CE 24:0

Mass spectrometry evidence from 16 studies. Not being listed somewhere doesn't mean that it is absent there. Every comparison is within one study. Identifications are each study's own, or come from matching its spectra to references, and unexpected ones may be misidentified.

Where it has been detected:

blood plasma (Mus musculus) | 3 studies
liver (Mus musculus) | 2 studies
blood serum (Homo sapiens) | 1 study
HEK293T cells (Homo sapiens) | 1 study
blood plasma (Homo sapiens) | 1 study
MCF-7 cells (Homo sapiens) | 1 study
T-47D cells (Homo sapiens) | 1 study
A549 cells (Homo sapiens) | 1 study
MIA PaCa-2 cells (Homo sapiens) | 1 study
HT-1080 cells (Homo sapiens) | 1 study
adrenal gland (Mus musculus) | 1 study
testis (Mus musculus) | 1 study
heart (Mus musculus) | 1 study
bone marrow-derived macrophages (Mus musculus) | 1 study
heart ventricle (Mus musculus) | 1 study
white adipose tissue (Myotis lucifugus) | 1 study

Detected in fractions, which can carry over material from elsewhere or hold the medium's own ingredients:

kidney cortex, mitochondria (Rattus norvegicus) | 1 study

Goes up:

NRF2 Neh4,5 mutant vs luciferase construct, both with doxycycline [human A549 lung cancer cells with doxycycline-inducible NRF2 shRNA and rescue construct]: 1.8x (n=4)
acetylated LDL preload vs untreated [bone marrow-derived macrophages from male C57BL/6J mice]: 210x (n=4)
TLR3 ligand (48 h) vs untreated [bone marrow-derived macrophages from male C57BL/6J mice]: 11x (n=4)
TLR4 ligand (48 h) vs untreated [bone marrow-derived macrophages from male C57BL/6J mice]: 25x (n=4)
TLR3 ligand (48 h) vs no ligand, both preloaded with acetylated LDL [bone marrow-derived macrophages from male C57BL/6J mice]: 2x (n=4); this study has 2 more such comparisons
TLR3 ligand (24 h) vs untreated [bone marrow-derived macrophages differentiated in culture from C57BL/6J mice]: quantified only in TLR3 24 h (n=4)
TLR4 ligand (24 h) vs untreated [bone marrow-derived macrophages differentiated in culture from C57BL/6J mice]: quantified only in TLR4 24 h (n=4)
TLR3 ligand (48 h) vs untreated [bone marrow-derived macrophages differentiated in culture from C57BL/6J mice]: 11x (n=4)
TLR4 ligand (48 h) vs untreated [bone marrow-derived macrophages differentiated in culture from C57BL/6J mice]: 3.1x (n=4)
TLR3 ligand (48 h) vs untreated [bone marrow-derived macrophages from C57BL/6J mice]: 16x (n=4)
TLR4 ligand (48 h) vs untreated [bone marrow-derived macrophages from C57BL/6J mice]: 4.2x (n=4)
TLR4 ligand (48 h) vs untreated, in MyD88 knockout [bone marrow-derived macrophages from C57BL/6J mice]: 1.5x (n=4)
palbociclib (200 nM, 7 days) vs DMSO [human MCF-7 breast cancer cells]: 2.8x (n=4)
giredestrant plus palbociclib (7 days) vs DMSO [human MCF-7 breast cancer cells]: 8.8x (n=4)
palbociclib (200 nM, 7 days) vs DMSO [human T-47D breast cancer cells]: 1.6x (n=4)

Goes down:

doxycycline vs no doxycycline, luciferase construct [human A549 lung cancer cells with doxycycline-inducible NRF2 shRNA and rescue construct]: 2.3x (n=4)
TLR2 ligand (48 h) vs untreated [bone marrow-derived macrophages differentiated in culture from C57BL/6J mice]: quantified only in untreated 48 h (n=4)
TLR9 ligand (48 h) vs untreated [bone marrow-derived macrophages differentiated in culture from C57BL/6J mice]: quantified only in untreated 48 h (n=4)
TLR4 ligand vs untreated, in IFNAR knockout cells [bone marrow-derived macrophages from C57BL/6J mice, IFNAR knockout]: quantified only in untreated (n=4)
dilated cardiomyopathy vs non-transgenic, both on standard chow [ventricles of 26-week-old male mice]: 1.7x (n=7)
giredestrant (1 nM, 7 days) vs DMSO [human T-47D breast cancer cells]: 3.1x (n=4)